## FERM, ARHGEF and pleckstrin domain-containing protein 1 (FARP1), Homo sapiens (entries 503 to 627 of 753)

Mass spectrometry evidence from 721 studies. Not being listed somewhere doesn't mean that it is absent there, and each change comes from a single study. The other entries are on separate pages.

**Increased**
- primary human brain microvascular endothelial cells expanded in culture | 100 µM paraquat (24 h) vs untreated | 2.9x (n=3)
- surgically resected breast tissue from patients with triple-negative breast cancer | triple-negative breast tumor vs matched adjacent non-tumor tissue | 1.5x (n=9)
- human cerebral organoids derived from stem cells | day 70 vs day 0 of differentiation | 1.5x (n=4)
- human cerebral organoids derived from stem cells | day 120 vs day 0 of differentiation | 1.7x (n=4)
- 10-week cortical organoids differentiated from human induced pluripotent stem cells vs human induced pluripotent stem cells (UCLiOO017-A-1 line) | cortical organoids (IDMA medium) vs undifferentiated iPSCs | 7.2x (n=3)
- 10-week cortical organoids differentiated from human induced pluripotent stem cells vs human induced pluripotent stem cells (UCLiOO017-A-1 line) | cortical organoids (BrainPhys medium) vs undifferentiated iPSCs | 5.1x (n=3)
- human neural stem cells differentiated in culture for 14 days vs human neural stem cells in culture | 14 days of differentiation (PBS) vs undifferentiated | 4x (n=3)
- human neocortex-derived neuroepithelial stem cell cultures | 30 days of differentiation vs undifferentiated stem cells | 6x (n=3)
- human neocortex-derived neuroepithelial stem cell cultures | 60 days of differentiation vs undifferentiated stem cells | 7.8x (n=3)
- human neocortex-derived neuroepithelial stem cell cultures | 90 days of differentiation vs undifferentiated stem cells | 8.4x (n=3)
- human neocortex-derived neuroepithelial stem cell cultures | 120 days of differentiation vs undifferentiated stem cells | 7.3x (n=2)
- embryoid bodies differentiated from human HS980 embryonic stem cells vs human HS980 embryonic stem cells | embryoid body differentiation vs undifferentiated stem cells | 1.7x (n=3)
- human HCC827 lung adenocarcinoma cells | gefitinib-resistant HCC827/GR vs parental HCC827 | 3.5x (n=3)
- human HEK293 cells | MRPS27 knockout vs wild type | 1.8x (n=4)
- hepatic progenitor cells (day 9 of differentiation) derived from human embryonic stem cells | HNF4A DNA-binding domain deletion vs wild type, at day 9 | 2.1x (n=4)
- immature hepatocytes (day 16 of differentiation) derived from human embryonic stem cells | HNF4A DNA-binding domain deletion vs wild type, at day 16 | 2.6x (n=4)
- human HT-1080 cells | PSTK knockout vs wild type | 1.8x (n=5)
- proliferative early-passage human IMR90 lung fibroblasts | serum starvation (0.01% FBS, 1 day) vs complete medium | 1.6x (n=3)
- induced hepatocytes differentiated from human iPSCs in culture vs human induced pluripotent stem cells | induced hepatocytes vs iPSCs, both control | 2.8x (n=5)
- human hiPSC-derived Ngn2-induced neurons vs human hiPSCs | Ngn2-induced neurons (18 days) vs hiPSCs | 8.7x (n=2)
- H9 human embryonic stem cells differentiating into induced neurons by NGN2 induction | day 1 vs day 0 of neuronal differentiation | 1.4x (n=2)
- H9 human embryonic stem cells differentiating into induced neurons by NGN2 induction | day 2 vs day 0 of neuronal differentiation | 1.7x (n=2)
- H9 human embryonic stem cells differentiating into induced neurons by NGN2 induction | day 4 vs day 0 of neuronal differentiation | 2.7x (n=2)
- H9 human embryonic stem cells differentiating into induced neurons by NGN2 induction | day 6 vs day 0 of neuronal differentiation | 2.8x (n=2); this study has 3 more such comparisons
- human iPSC-derived NGN2-induced glial-free excitatory neurons (igNeurons) differentiated from iPSCs | 9 days of differentiation vs undifferentiated iPSCs | 2.5x (n=3)
- human iPSC-derived NGN2-induced glial-free excitatory neurons (igNeurons) differentiated from iPSCs | day 15 vs day 9 of differentiation | 1.8x (n=3)
- human iPSC-derived NGN2-induced glial-free excitatory neurons (igNeurons) differentiated from iPSCs | day 40 neurons vs undifferentiated iPSCs | 6x (n=3)
- human iPSC-derived cells carrying doxycycline-inducible NGN2, cultured feeder-free | day 14 of neuronal induction vs undifferentiated iPSCs | 1.7x (n=3)
- human iPSC-derived cardiomyocytes | day 60 vs day 5 of maturation, wild type | 1.7x (n=3)
- human iPSC-derived cardiomyocytes | day 60 vs day 5 of maturation, cTnC D65A mutant | 4.4x (n=3)
- human iPSC-derived endothelial cells vs human induced pluripotent stem cells | iPSC-derived endothelial cells (day 21) vs undifferentiated iPSCs | 2.1x (n=3)
- human induced pluripotent stem cells differentiated into keratinocytes in culture | day 17 of differentiation vs day 0 | 2.9x (n=5)
- human KOLF2.1J iPSCs differentiated into neurons in culture | day 3 of neuronal differentiation vs undifferentiated iPSCs | 1.8x (n=5)
- human KOLF2.1J iPSCs differentiated into neurons in culture | day 7 of neuronal differentiation vs undifferentiated iPSCs | 2.1x (n=5)
- human KOLF2.1J iPSCs differentiated into neurons in culture | day 10 of neuronal differentiation vs undifferentiated iPSCs | 2.1x (n=5)
- human KOLF2.1J iPSCs differentiated into neurons in culture | day 14 of neuronal differentiation vs undifferentiated iPSCs | 2.8x (n=5); this study has 2 more such comparisons
- human NGN3-inducible iPSC-derived neurons (NGN3m line) differentiated in culture | day 3 vs day 0 of doxycycline-induced NGN3 differentiation | 1.6x (n=3)
- human NGN3-inducible iPSC-derived neurons (NGN3m line) differentiated in culture | day 5 vs day 0 of doxycycline-induced NGN3 differentiation | 6.3x (n=3)
- human NGN3-inducible iPSC-derived neurons (NGN3m line) differentiated in culture | day 5 vs day 3 of doxycycline-induced NGN3 differentiation | 3.8x (n=3)
- human Ff-I01 iPSCs differentiated into hepatocyte-like cells in 2D culture | day 7 of differentiation vs day 0 iPSCs | 2.3x (n=3)
- human Ff-I01 iPSCs differentiated into hepatocyte-like cells in 2D culture | day 9 of differentiation vs day 0 iPSCs | 4.5x (n=3)
- human Ff-I01 iPSCs differentiated into hepatocyte-like cells in 2D culture | day 11 of differentiation vs day 0 iPSCs | 5.1x (n=3)
- human Ff-I01 iPSCs differentiated into hepatocyte-like cells in 2D culture | day 13 of differentiation vs day 0 iPSCs | 4.7x (n=3); this study has 2 more such comparisons
- human K029A melanoma cells | pitavastatin (24 h) vs DMSO, in BRAF-inhibitor resistant cells | 1.6x (n=3)
- culture medium of human kidney PDGFRβ+ mesenchymal cells | TGF-β1 (96 h) vs untreated | 1.7x (n=3)
- human LUHMES cells differentiated towards neurons in culture | day 15 of differentiation vs day 0, wild type | 2.8x (n=3)
- human MCF7 breast cancer cells | STARD7 shRNA knockdown vs control shRNA | 1.8x (n=3)
- human MCF7 breast cancer cells | long-term estrogen-deprived (LTED) vs parental, both serum-starved and unstimulated | 5.8x (n=3)
- human MCF7 breast cancer cells | tamoxifen-resistant (TAMR) vs parental, both serum-starved and unstimulated | 2.2x (n=3)
- human MCF7 breast cancer cells | long-term estrogen-deprived (LTED) cells in their own estrogen-free medium vs parental cells in normal medium | 7.8x (n=3)
- human MCF7 breast cancer cells | tamoxifen-resistant (TAMR) cells with 4-hydroxytamoxifen vs parental cells in normal medium | 3.7x (n=3)
- human MCF7 breast cancer cells | long-term estrogen deprivation vs parental regular medium | 7.7x (n=3)
- human MDA-MB-231 breast cancer cells | palbociclib (7 days) vs DMSO, in serum-containing medium | 1.9x (n=2)
- human MDA-MB-231 breast cancer cells | palbociclib (7 days) vs DMSO, serum-free medium for the last 24 h | 1.6x (n=3)
- chromatin-enriched fraction of human H9 naive pluripotent stem cells | DNMT3L knockout vs wild type | 2x (n=3)
- human NCI-H510 small cell lung cancer cells with doxycycline-inducible ONECUT2 | ONECUT2 induction with doxycycline vs uninduced | 1.9x (n=4)
- neural progenitor cells differentiated from human induced pluripotent stem cells vs human induced pluripotent stem cells | neural progenitor cells vs pluripotent stem cells | quantified only in NPC (n=6)
- 3D neural stem cell spheroids derived from human SBAD2 iPSCs by neural induction vs human SBAD2 induced pluripotent stem cells | day 21 neural stem cells vs day 0 iPSCs | quantified only in D21 control (n=5)
- human OCI-Ly18 diffuse large B cell lymphoma cells | EZH2 inhibitor vs DMSO | 2.3x (n=4)
- human OCI-Ly18 diffuse large B cell lymphoma cells | DOT1L inhibitor plus EZH2 inhibitor vs DMSO | 3.5x (n=4)
- human PANC-1 pancreatic cancer cells | RMC-7977 (168 h) vs DMSO | 2.8x (n=3)
- human PaTu-8988T pancreatic cancer cells | 5 uM brequinar (24 h) vs DMSO | 1.3x (n=3)
- human ReNcell neural stem cells differentiated into neurons | day 8 vs day 0 of neuronal induction, 2D culture | 1.6x (n=2)
- human ReNcell neural stem cells differentiated into neurons | day 18 vs day 0 of neuronal induction, 2D culture | 1.8x (n=2)
- human ReNcell neural stem cells differentiated into neurons | day 3 vs day 0 of neuronal induction, 3D culture | 1.4x (n=2)
- human ReNcell neural stem cells differentiated into neurons | day 8 vs day 0 of neuronal induction, 3D culture | 1.7x (n=2)
- human ReNcell neural stem cells differentiated into neurons | day 18 vs day 0 of neuronal induction, 3D culture | 1.8x (n=2)
- human RPE1 cells arrested in G1 with palbociclib | palbociclib 6 days vs 2 days | 1.6x (n=3)
- human SH-SY5Y neuroblastoma cells | differentiated vs undifferentiated, wild type | 1.8x (n=3)
- human SH-SY5Y neuroblastoma cells | retinoic acid in 10% FBS for 6 days vs undifferentiated | 1.7x (n=3)
- human SH-SY5Y neuroblastoma cells | retinoic acid in 3% FBS for 6 days vs undifferentiated | 1.6x (n=3)
- human pluripotent stem cells differentiating into cerebral organoids | 4 days vs 0 min of differentiation | 1.5x (n=4)
- human pluripotent stem cells differentiating into cerebral organoids | 8 days vs 0 min of differentiation | 1.7x (n=4)
- human SW620 colorectal adenocarcinoma cells vs human SW480 colorectal adenocarcinoma cells | SW620 vs SW480 cells | 1.4x (n=3)
- laser-microdissected grey matter of temporal cortex from human post-mortem brain | semantic dementia vs non-demented controls | 1.8x (n=22)
- human naive pluripotent stem cells differentiated in 2D culture toward trophectoderm | 2% DMSO vs N2B27 medium without DMSO | 1.9x

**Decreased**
- human A375 melanoma cells | gemcitabine (20 nM, 24 h) vs untreated | 1.7x (n=3)
- human A375 melanoma cells | riboflavin-deficient vs 1 µM riboflavin medium, 144 h | 1.6x (n=5)
- BRAF-inhibitor-resistant human A375R melanoma cells selected with PLX4032 vs human A375 melanoma cells | BRAF-inhibitor-resistant A375R vs parental A375, both DMSO-treated | 2.2x (n=4)
- extracellular vesicles isolated from human amniotic fluid | term vs second trimester gestation | 3.3x (n=6)
- primary normal human bronchial epithelial cells (NHBE) grown in culture | DZNep vs vehicle, SARS-CoV-2 infected | 1.7x (n=6)
- differentiated epithelial cells of human colon organoids grown in vitro vs stem cells of human colon organoids grown in vitro | differentiated cells vs stem cells | 1.9x (n=3)
- colorectal cancer patient-derived organoid cells expanded in culture | interferon gamma (600 ng/ml, 48 h) vs DMSO vehicle control | 1.7x (n=3)
- adipocytes differentiated in culture from stromal vascular fraction cells of human subcutaneous adipose tissue | rosiglitazone vs solvent control | 2x (n=7)
- laser-microdissected epithelial cells from human fallopian tube lesions and high-grade serous carcinoma | invasive carcinoma vs FOXJ1-negative epithelium | 1.6x (n=6)
- human HCT116 colorectal cancer cells | BRG1 knockout after 8 months vs early time point | 1.3x (n=2)
- human FreeStyle 293-F (HEK293) suspension cells | AAV5 triple transfection (72 h) vs mock transfection | 2.4x (n=3)
- human Flp-In T-REx HEK293 cells inducibly expressing V5-FLAG-tagged GCase or empty vector | E326K GCase overexpression vs empty vector | 1.4x (n=2)
- human Flp-In T-REx HEK293 cells inducibly expressing V5-FLAG-tagged GCase or empty vector | L444P GCase overexpression vs empty vector | 1.3x (n=2)
- human HEK293 wild-type cells | hypoxia (1% O2, 1 week) vs normoxia (21% O2) | 1.5x (n=3)
- hepatic progenitor cells (day 9 of differentiation) derived from human embryonic stem cells | HNF4A SUMO consensus motif mutant (K365R, D367A) vs wild type, at day 9 | 1.6x (n=4)
- human HFF-1 foreskin fibroblasts | HCMV infection (48 h) vs mock, in wild-type cells | 2x (n=4)
- human HFF-1 foreskin fibroblasts | HCMV infection (72 h) vs mock, in wild-type cells | 2.6x (n=4)
- human HFF-1 foreskin fibroblasts | HCMV infection (48 h) vs mock, in ZAP knockout cells | 1.6x (n=4)
- human HFF-1 foreskin fibroblasts | HCMV infection (72 h) vs mock, in ZAP knockout cells | 2.7x (n=4)
- human HFFF-TERT fibroblasts, cell-surface glycoprotein enrichment | vaccinia virus infection (18 h) vs mock | 1.8x (n=2)
- human HMC3 microglia cells | PLD3 knockout vs wild type | 1.8x (n=3)
- human induced pluripotent stem cells 201B7 vs human dermal fibroblasts HDF1388 in culture | iPSC 201B7 vs parental dermal fibroblasts | 5.1x (n=3)
- small extracellular vesicles from the supernatant of human iPSC-derived astrocytes | JC polyomavirus infection (day 14) vs mock infection | 1.8x (n=4)
- small extracellular vesicles from the supernatant of human iPSC-derived astrocytes | JC polyomavirus infection (day 21) vs mock infection | 2.5x (n=4)
- small extracellular vesicles from the supernatant of human iPSC-derived astrocytes | JC polyomavirus infection (day 28) vs mock infection | 1.8x (n=4)
- small extracellular vesicles from the supernatant of human iPSC-derived astrocytes | TNFα and IL-1β stimulation (14 days) vs unstimulated | 2.2x (n=5)
- human K029A melanoma cells | chronic BRAF-inhibitor resistant vs parental, both DMSO-treated | 4.6x (n=3)
- human K029A melanoma cells | pitavastatin plus GGPP vs pitavastatin alone, in BRAF-inhibitor resistant cells | 1.4x (n=3)
- adjacent non-tumour kidney tissue from patients with chromophobe renal cell carcinoma | chromophobe renal cell carcinoma tumour vs adjacent healthy kidney tissue | 3.9x (n=10)
- liver tissue of hepatocellular carcinoma patients | hepatocellular carcinoma tumor vs matched adjacent non-tumor tissue | 3.2x (n=8)
- lung tissue of non-small cell lung cancer patients | lung tumor vs normal tumor-adjacent tissue | 1.9x (n=25)
- membrane proteins from human lung adenocarcinoma cell lines | CL1-5 cell line vs CL1-0 cell line | quantified only in CL1-0 (n=3)
- human PaTu-8902 pancreatic cancer cells | 5 uM brequinar (7 days) vs DMSO | 1.4x (n=3)
- human induced pluripotent stem cell-derived retinal pigment epithelium monolayers | 12 h after enzymatic dissociation vs undissociated monolayer | 1.5x (n=3)
- human induced pluripotent stem cell-derived retinal pigment epithelium monolayers | 48 h after enzymatic dissociation vs undissociated monolayer | 1.7x (n=3)
- human SEM B-cell acute lymphoblastic leukemia cells carrying an auxin-inducible degron on CTCF | CTCF degradation by IAA (24 h) vs untreated | 1.3x (n=3)
- human SEM B-cell acute lymphoblastic leukemia cells carrying an auxin-inducible degron on CTCF | CTCF degradation by IAA (48 h) vs untreated | 1.4x (n=3)
- in vitro differentiated human SGBS adipocytes | rosiglitazone vs DMSO (8 days) | 1.5x (n=3)
- in vitro differentiated human SGBS adipocytes | 10 µM TCBPS vs DMSO (8 days) | 1.6x (n=4)
- human SH-SY5Y neuroblastoma cells | differentiation for 10 days vs undifferentiated, wild type | 1.7x (n=3)
- full-thickness skin biopsies from leg wounds of healthy older adults | 7 days after wounding vs 1 day after wounding | 1.4x (n=14)
- patient-derived SU-DIPGXIII diffuse midline glioma cells | FB23-2 (8 µM, 24 h) vs DMSO | quantified only in DMSO control (n=3)
- human thymus tissue | type B3 thymoma vs type A thymoma | 8.3x (n=5)
- human UM-Chor1 chordoma cells expressing Cas9 | TBXT-inhibiting DARPin D4 vs control DARPin E3_5, both with non-targeting sgRNA | 1.7x (n=3)

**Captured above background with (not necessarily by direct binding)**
- streptavidin pull-downs from human 16HBE bronchial epithelial cells | CAR-BirA BioID vs control construct | 6.1x (n=4)
- extracellular vesicles from primary human adipose-derived stem/stromal cells cultured in serum-free medium vs conditioned medium of primary human adipose-derived stem/stromal cells cultured in serum-free medium | extracellular vesicles vs conditioned medium | quantified only in ASC vesicles (n=3)
- streptavidin pull-downs from sucrose-gradient fractions of human cells expressing MyrPalm-BirA* | biotin vs no biotin in MyrPalm-BirA* cells | quantified only in MyrPalm plus biotin (n=3)
- streptavidin pull-downs from sucrose-gradient fractions of human cells expressing MyrPalm-BirA* vs streptavidin pull-downs from sucrose-gradient fractions of human cells expressing BirA* | MyrPalm-BirA* with biotin vs non-targeted BirA* | quantified only in MyrPalm plus biotin (n=2)
- anti-HA pull-downs from human cultured cells arrested in mitosis with nocodazole and treated with BI-2536 | PLK1-3HA pull-down vs control pull-down | 18x (n=6)